== Atp5k (ATP synthase subunit e, mitochondrial) in Mus musculus ==

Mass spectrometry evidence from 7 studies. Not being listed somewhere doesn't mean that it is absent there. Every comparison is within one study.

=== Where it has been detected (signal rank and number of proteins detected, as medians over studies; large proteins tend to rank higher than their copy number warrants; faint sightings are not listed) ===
Hepa 1-6 cells; #320 of 4500 (1 study)
thalamus; #1300 of 8800 (1 study)
tendon; #780 of 2300 (1 study)
ML-1 cells; #1900 of 7000 (1 study)
anterior presomitic mesoderm; #2200 of 7800 (1 study)
posterior presomitic mesoderm; #2200 of 7800 (1 study)
somites; #2200 of 7800 (1 study)
B cells; #2700 of 7500 (1 study)

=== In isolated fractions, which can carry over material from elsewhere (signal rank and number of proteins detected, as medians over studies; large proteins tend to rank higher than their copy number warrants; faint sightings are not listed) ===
striatum, synaptosomes; #1800 of 7800 (1 study)

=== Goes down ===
splenic CD23+ B cells from mice, purified and stimulated in vitro; TLR9 ligand added vs none, in wild-type B cells stimulated with anti-IgM and anti-CD40: 1.4-fold (n=4)
splenic CD23+ B cells from mice, purified and stimulated in vitro; TLR9 ligand added vs none, in Rock1 knockout B cells stimulated with anti-IgM and anti-CD40: 1.4-fold (n=4)